Limd1 (LIM domain-containing protein 1) in Mus musculus [Q9QXD8]

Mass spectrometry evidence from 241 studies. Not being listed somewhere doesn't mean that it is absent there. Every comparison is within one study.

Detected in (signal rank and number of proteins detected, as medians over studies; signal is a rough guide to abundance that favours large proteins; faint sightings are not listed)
* quadriceps muscle	#1000 of 3100 (1 study)
* glomeruli	#1800 of 9700 (1 study)
* reticulocytes	#920 of 2500 (1 study)
* bone marrow inflammatory monocytes	#1600 of 6700 (1 study)
* thoracic aorta	#1800 of 7900 (1 study)
* cerebral microvessels	#1100 of 2300 (1 study)
* MutuDC cells	#1900 of 6400 (1 study)
* bone marrow monocytes	#1500 of 4100 (1 study)
* colon crypt stem cells	#940 of 1600 (1 study)
* glomerulus	#1900 of 6200 (4 studies, 1200 to 3500)
* colon absorptive progenitor cells	#1000 of 1600 (1 study)
* mesangial cells	#1500 of 3500 (1 study)
* ML-1 cells	#2100 of 7000 (1 study)
* small intestine	#1900 of 5200 (1 study)
* lung	#2100 of 6300 (15 studies, middle half 1500 to 2700)
* epididymal white adipose tissue	#2200 of 6700 (2 studies, 1600 to 2900)
* kidney glomerulus	#2600 of 8800 (1 study)
* brain endothelial cells	#2200 of 6400 (2 studies, 2000 to 2400)
* renal proximal tubule cells	#1300 of 2000 (1 study)
* lung fibroblasts	#2500 of 7100 (1 study)
* spleen B cells	#2300 of 5900 (2 studies, 1900 to 2700)
* cecum	#2000 of 4200 (1 study)
* E0771 cells	#2400 of 6000 (1 study)
* activated B cells	#2700 of 7800 (2 studies, 2300 to 3200)
* spleen T cells	#1800 of 3300 (1 study)
* intestine	#2700 of 7600 (3 studies, 2400 to 3500)
* hepatocytes	#2400 of 5800 (2 studies, 1400 to 3500)
* podocytes	#2700 of 7400 (1 study)
* large intestine	#2700 of 7300 (1 study)
* aorta	#2100 of 4400 (3 studies, 410 to 2300)
* B cells	#2700 of 6800 (2 studies, 1900 to 3400)
* lung tumor	#2400 of 5500 (1 study)
* γδT17 cells	#2600 of 6100 (1 study)
* aortic root	#1600 of 2400 (1 study)
* osteoclasts	#1900 of 3400 (1 study)
* pancreatic cancer cells	#2800 of 7100 (1 study)
* skeletal muscle	#2100 of 3700 (6 studies, 1800 to 2900)
* immortalized bone marrow-derived macrophages	#2200 of 4300 (4 studies, 1800 to 3300)
* IMG microglial cells	#3000 of 7700 (2 studies, 1900 to 4100)
* colon	#3000 of 7500 (5 studies, 1400 to 4900)
* liver endothelial cells	#2200 of 4100 (1 study)
* alveolar type 2 cells	#2100 of 3700 (1 study)
* subcutaneous adipose tissue	#3300 of 8700 (1 study)
* colon epithelial cells	#3000 of 7300 (2 studies, 2900 to 3100)
* nucleus pulposus	#2300 of 4300 (1 study)
* heart	#2400 of 4700 (15 studies, middle half 1900 to 3100)
* spleen	#3100 of 7500 (9 studies, middle half 2700 to 3800)
* muscle-tendon junction	#2100 of 3400 (1 study)
* AML12 cells	#2700 of 5800 (2 studies, 1600 to 3900)
* subcutaneous white adipose tissue	#3000 of 7100 (2 studies, 2900 to 3100)
* visceral adipose tissue	#3400 of 8700 (1 study)
* lymph node T cells	#3100 of 7000 (1 study)
* mast cells	#3000 of 6600 (1 study)
* natural killer cells	#2500 of 4600 (1 study)
* heart left ventricle	#2500 of 4700 (2 studies, 2100 to 2900)
* bone marrow-derived macrophages	#2900 of 6200 (7 studies, 1800 to 3700)
* liver sinusoidal endothelial cells	#3000 of 6500 (1 study)
* right ventricle	#2600 of 4900 (3 studies, 2500 to 3200)
* BMA3.1A7 cells	#2800 of 5500 (1 study)
* stomach	#3300 of 7700 (3 studies, 3300 to 3500)
* muscle	#2200 of 3500 (2 studies, 2100 to 2400)
* CD8+ T cells	#3100 of 6700 (11 studies, middle half 2300 to 3600)
* posterior presomitic mesoderm	#3300 of 7400 (1 study)
* pancreatic epithelial cells	#2800 of 5400 (1 study)
* blood progenitor cells	#3500 of 8300 (1 study)
* cytotoxic T cells	#3100 of 6700 (4 studies, 2500 to 3300)
* B16-F10 cells	#3300 of 7400 (1 study)
* muscle stem cells	#3000 of 5900 (2 studies, 1600 to 4300)
* T cells	#3300 of 7400 (1 study)
* C2C12 cells	#3300 of 7200 (1 study)
* peritoneal mast cells	#2700 of 4700 (1 study)
* pancreas	#3400 of 7400 (2 studies, 3300 to 3500)
* BV-2 cells	#3400 of 7100 (2 studies, 2800 to 3900)
* neural stem cells	#3200 of 6500 (2 studies, 2700 to 3800)
* intestinal epithelial cells	#3400 of 7300 (1 study)
* peritoneal exudate cells	#2800 of 4700 (1 study)
* kidney	#3200 of 6000 (11 studies, middle half 2400 to 3700)
* AML cells	#3000 of 5600 (1 study)
* kidney medullary cells	#2600 of 4200 (1 study)
* Th2 cells	#3500 of 7200 (2 studies, 3300 to 3600)
* NIH-3T3 cells	#3100 of 5700 (3 studies, 2800 to 4100)
* activated CD4+ T cells	#2900 of 4800 (1 study)
* anterior presomitic mesoderm	#3600 of 7500 (1 study)
* gonadal adipose tissue	#3400 of 6400 (1 study)
* left atrium	#3100 of 5500 (1 study)
* left ventricle	#2900 of 4900 (4 studies, 2400 to 3500)
* pericytes	#3000 of 5000 (1 study)
* diaphragm	#3300 of 6100 (1 study)
* mIMCD-3 cells	#2900 of 4700 (1 study)
* lung adenocarcinoma cells	#3200 of 5500 (1 study)
* RAW264.7 cells	#3400 of 6200 (1 study)
* CD4+ T cells	#3600 of 7100 (6 studies, 2900 to 4200)
* retinal progenitor cells	#3000 of 4700 (1 study)
* gonadal white adipocytes	#3800 of 7600 (1 study)
* J774A.1 cells	#3400 of 5900 (1 study)
* soleus muscle	#3000 of 4600 (2 studies, 2800 to 3100)
* spinal cord neural stem cells	#3200 of 5400 (1 study)
* somites	#3800 of 7500 (1 study)
* colon (Mus musculus with Citrobacter rodentium)	#3000 of 4700 (1 study)
* macrophages	#3200 of 5500 (2 studies, 2900 to 3600)
* activated splenocytes	#3100 of 5000 (1 study)
* cardiac outflow tract	#3500 of 6200 (1 study)
* Pfa1 cells	#2800 of 4100 (1 study)
* kidney tubules	#3500 of 6100 (2 studies, 3100 to 3900)
* LM3 cells	#3400 of 5800 (1 study)
* fibroblasts	#4000 of 7900 (1 study)
* liver	#3700 of 6600 (25 studies, middle half 2600 to 4400)
* right atrium	#3400 of 5500 (1 study)
* sciatic nerve	#3700 of 6700 (4 studies, 2300 to 4300)
* iKras PDAC cells	#3300 of 5100 (1 study)
* femur	#3600 of 6200 (1 study)
* brown adipose tissue	#3600 of 6000 (3 studies, 1700 to 3700)
* small cell lung cancer cells	#3500 of 5700 (1 study)
* forebrain	#4200 of 7600 (1 study)
* colon epithelium (Mus musculus with Citrobacter rodentium)	#3800 of 6300 (1 study)
* embryo head	#4200 of 7400 (1 study)
* thymus	#4400 of 7900 (2 studies, 3900 to 4800)
* pelvis	#3800 of 6100 (1 study)
* peritoneal macrophages	#4100 of 6800 (1 study)
* embryonic fibroblasts	#4100 of 6900 (12 studies, middle half 2800 to 4300)
* tenocytes	#3900 of 6200 (1 study)
* ileum	#4000 of 6100 (1 study)
* ovary	#4600 of 7900 (1 study)
* adipose tissue	#4200 of 6500 (1 study)
* spinal cord stem cell cultures	#4600 of 7700 (1 study)
* forearm bone	#4200 of 6400 (1 study)
* head	#4000 of 5800 (1 study)
* cultured microglia	#4500 of 7000 (1 study)
* pancreatic islets	#4900 of 8400 (3 studies, 3700 to 5500)
* neuroblastoma tumor	#4900 of 8200 (2 studies, 3800 to 6100)
* Hepa 1-6 cells	#4900 of 7800 (1 study)
* spinal cord macrophages	#5300 of 8400 (1 study)
* brain	#5400 of 8900 (4 studies, 2900 to 6500)
* hepatoma cells	#5900 of 8600 (1 study)
* testis	#6600 of 9600 (2 studies, 5900 to 7300)

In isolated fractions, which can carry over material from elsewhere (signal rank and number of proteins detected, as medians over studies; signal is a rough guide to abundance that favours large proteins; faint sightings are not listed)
* iKras PDAC cells, RNA-bound proteins (OOPS interface)	#590 of 2600 (1 study)
* lung, nuclear extract	#1800 of 7400 (1 study)
* brain microvessels, microvascular fragments	#2200 of 9100 (1 study)
* bone marrow, cytoplasm	#2000 of 7300 (1 study)

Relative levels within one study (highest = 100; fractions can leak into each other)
* left ventricle 100, right ventricle 93, left atrium 58, right atrium 47
* mesangial cells 100, podocytes 20, glomerular endothelial cells 18
* BV-2 cells 100, cultured microglia 58, microglia 2
* kidney 100, liver 79, brain 43
* heart 100, small intestine 100, kidney 85, skeletal muscle 78, down to bone marrow 17
* fractions of neural stem cells: cytosol 100, whole 71, nucleus 14

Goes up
* membrane fraction of bone marrow cells from INR leukemic mice co-cultured with bone marrow endothelial cells; Compound 27 Elovl1 inhibitor (7 days) vs vehicle: 1.6-fold (n=3)
* mouse H2.35 liver epithelial cells; 10 µM remdesivir vs infected DMSO control: 6.4-fold (n=3)
* mouse H2.35 liver epithelial cells; remdesivir plus ivermectin vs 6 µM ivermectin alone, both infected: 4-fold (n=3)
* hearts of 26-day-old Bud23 fl/fl mice; Bud23 knockout (Mck-Cre) vs Cre-negative littermate control: quantified only in Bud23 knockout (n=3)
* immortalized adult-derived mouse microglial (IMG) cells; LPS (24 h) vs untreated, in wild type cells: 1.7-fold (n=3)
* immortalized adult-derived mouse microglial (IMG) cells; LPS (24 h) vs untreated, in Kdm5b knockout cells: 1.7-fold (n=3)
* immortalized mouse macrophages with CRISPR MARCKS knockout; LPS (6 h) vs untreated, in MARCKS knockout cells: 3.1-fold (n=3)
* inguinal white adipose tissue of adult male C57BL/6J mice; high-fat diet-induced obesity vs chow-fed control: 1.9-fold (n=5)
* intestinal epithelial cells isolated from the colon of mice; wild-type Citrobacter rodentium infection vs uninfected: 1.6-fold (n=2)
* livers of adult female mice after 24 h fasting; hepatocyte Tsc1 knockout with RagA GTP vs wild type: 1.4-fold (n=4)
* liver of mice; advanced NASH (fibrotic) vs normal: 1.8-fold (n=8)
* cytoplasmic fraction of livers from 3-month-old C57BL/6 mice; hepatocyte-specific Atg7 knockout vs control: 2.8-fold
* cytoplasmic fraction of livers from 3-month-old C57BL/6 mice; hepatocyte Atg7 knockout with p62 S351A vs control: 2.4-fold
* liver of mice; high-fat diet vs normal chow diet: 1.5-fold (n=8)
* lung of mice; Bothrops jararaca venom (3 h) vs saline: 1.8-fold (n=6)
* lung of mice; Bothrops jararaca venom (24 h) vs saline: 2-fold (n=6)
* quiescent primary lung fibroblasts from mice, grown to confluence in culture; 450 mOsm/l medium vs 350 mOsm/l control, both at 37 °C: 1.3-fold (n=2)
* mouse macrophages in culture; Neisseria OMVs (50 µg/mL, 24 h) vs PBS: 1.5-fold (n=3)
* sorted blood reticulocytes of mice; Ube2h conditional knockout vs wild type: 1.5-fold (n=3)
* sorted blood reticulocytes of mice; Ube2h conditional knockout (Vav1-Cre) vs wild type: 1.5-fold (n=3)
* sorted blood reticulocytes of mice; Maea conditional knockout (Vav1-Cre) vs wild type: 1.9-fold (n=2)
* superior mesenteric artery of 14-week-old mice; smooth muscle-specific LRP1 knockout vs wild type: 2.2-fold (n=4)

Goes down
* aorta arch of adult male Ldlr-/- mice; high-fat diet vs normal chow diet: 1.9-fold (n=5)
* mouse embryonic fibroblasts and early iPSC colonies during reprogramming with Yamanaka factors; CYLD-deficient vs wild-type, day 3 of reprogramming: 2.5-fold (n=3)
* mouse embryonic fibroblasts and early iPSC colonies during reprogramming with Yamanaka factors; CYLD-deficient vs wild-type, day 4 of reprogramming: 2.1-fold (n=3)
* cytoplasmic fraction of livers from 3-month-old C57BL/6 mice; p62 T352A knock-in vs p62 wild type, both with hepatocyte Atg7 knockout: 2.2-fold
* mouse embryonic fibroblast (MEF) cells; osmotic stress (sucrose 450 mosm/L, 24 h) vs control medium, both mock transfected: 2.4-fold (n=5)
* mouse embryonic fibroblast (MEF) cells; osmotic stress (sucrose 450 mosm/L, 24 h) vs control medium, both Bpgm knockdown: 2-fold (n=5)
* primary hepatocytes isolated from liver of adult male C57BL/6NTac mice and 2D-cultured vs liver of adult male C57BL/6NTac mice; 24 h 2D culture of primary hepatocytes vs whole liver: 2.4-fold (n=8)
* phagosomes isolated from RAW264.7 mouse macrophages; IFN-γ activation vs resting: 3.5-fold (n=3)

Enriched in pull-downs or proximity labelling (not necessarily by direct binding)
* streptavidin pull-downs of biotinylated proteins from cultured mouse embryonic cortical neurons; Myc-BirA*-TRIM67 deltaRING pull-down vs Myc-BirA* alone: 2-fold (n=2)
* streptavidin pull-downs of biotinylated proteins from mouse im-PSC-C2 pancreatic fibroblasts; BirA*-FAK proximity labelling vs BirA* control: 2.2-fold (n=3)
* streptavidin pull-downs of biotinylated proteins from mouse im-PSC-C2 pancreatic fibroblasts; BirA*-GIT1 proximity labelling vs BirA* alone: 2.2-fold (n=3)
* streptavidin pull-downs of biotinylated proteins from mouse im-PSC-C2 pancreatic fibroblasts; BirA*-ILK proximity labelling vs BirA* control: 5.9-fold (n=3)
* streptavidin pull-downs of biotinylated proteins from mouse im-PSC-C2 pancreatic fibroblasts; BirA*-LPP proximity labelling vs BirA* alone: 39-fold (n=3); this study has 5 more such comparisons

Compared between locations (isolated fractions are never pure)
* Mus musculus; isolated brain endothelial cells vs full brain tissue: 35-fold higher (n=4)
* Mus musculus; kidney vs brain: 2.3-fold higher (n=2)
* Mus musculus nuclear extract; kidney vs liver, ZT4: 2.1-fold higher (n=3)
* Mus musculus nuclear extract; kidney vs liver, ZT7: 2.1-fold higher (n=3)
* heart tissue of mice; left atrium vs left ventricle: 1.7-fold lower (n=3)
* Mus musculus; liver vs brain: 1.8-fold higher (n=2)
* Mus musculus nuclear extract; lung vs liver, ZT7: 2.3-fold higher (n=3)
* Mus musculus nuclear extract; lung vs liver, ZT10: 4.2-fold higher (n=3)
* Mus musculus; mesangial cells vs endothelial cells: 5.5-fold higher (n=5)
* mouse neural stem cells; nucleus vs whole cell input: 5-fold lower (n=4)
* mouse neural stem cells; nucleus vs cytosol: 7.1-fold lower (n=4)
* heart tissue of mice; right atrium vs right ventricle: 2-fold lower (n=3)
* Mus musculus T-cell blasts; TIS vs parental cell lysate: quantified only in CD4 TIS (n=3)

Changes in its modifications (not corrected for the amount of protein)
* S139 phosphorylation (Q9QXD8): ULK1/ULK2 double knockout mouse embryonic fibroblasts; HBSS starvation (1 h) vs fed DMEM, in ULK1-re-expressing cells: 2-fold lower (n=5)
* S139 phosphorylation (Q9QXD8): mouse NMuMG mammary epithelial cells stably expressing the indicated construct; Fgfr2 lacking exon 18 overexpression vs GFP: 3.2-fold lower (n=4)
* S139 phosphorylation (Q9QXD8): mouse NMuMG mammary epithelial cells stably expressing the indicated construct; Fgfr2 lacking exon 18 vs full-length Fgfr2: 2.4-fold lower (n=4)
* S235 phosphorylation (Q9QXD8): mouse 3T3-L1 adipocytes differentiated in culture; insulin (100 nM, 10 min) vs no insulin, in control cells: 2.2-fold higher (n=6)
* S308 phosphorylation (Q9QXD8): ULK1/ULK2 double knockout mouse embryonic fibroblasts; HBSS starvation (1 h) vs fed DMEM, in ULK1-re-expressing cells: 2-fold lower (n=5)
* S308 phosphorylation (Q9QXD8): quiescent primary lung fibroblasts from mice, grown to confluence in culture; 32 °C vs 37 °C, both in 350 mOsm/l medium: 1.7-fold higher (n=2)
* S308 phosphorylation (Q9QXD8): mouse NMuMG mammary epithelial cells stably expressing the indicated construct; Fgfr2 lacking exon 18 overexpression vs GFP: 3.8-fold lower (n=4)
* S308 phosphorylation (Q9QXD8): mouse NMuMG mammary epithelial cells stably expressing the indicated construct; Fgfr2 lacking exon 18 vs full-length Fgfr2: 2.7-fold lower (n=4)
* S659 phosphorylation (Q9QXD8): mouse 3T3-L1 adipocytes differentiated in culture; dexamethasone vs untreated, both insulin-stimulated: 1.6-fold higher (n=4)
* S659 phosphorylation (Q9QXD8): mouse 3T3-L1 adipocytes differentiated in culture; dexamethasone vs untreated, both unstimulated: 1.6-fold higher (n=4)
* S659 phosphorylation (Q9QXD8): mouse Ba/F3 pro-B cells expressing JAK2; JAK2 V617F vs wild-type JAK2, both untreated: 2.4-fold lower (n=4)
* S659 phosphorylation (Q9QXD8): mouse Ba/F3 pro-B cells expressing JAK2; ruxolitinib and EPO vs EPO alone, wild-type JAK2: 1.7-fold lower (n=4)
* S659 phosphorylation (Q9QXD8): mouse NMuMG mammary epithelial cells stably expressing the indicated construct; Fgfr2 lacking exon 18 fused to Bicc1 vs full-length Fgfr2 fused to Bicc1: 1.7-fold lower (n=3)
* Y223 phosphotyrosine (Q9QXD8): mouse NMuMG mammary epithelial cells stably expressing the indicated construct; Fgfr2 lacking exon 18 vs full-length Fgfr2: 1.7-fold lower (n=3)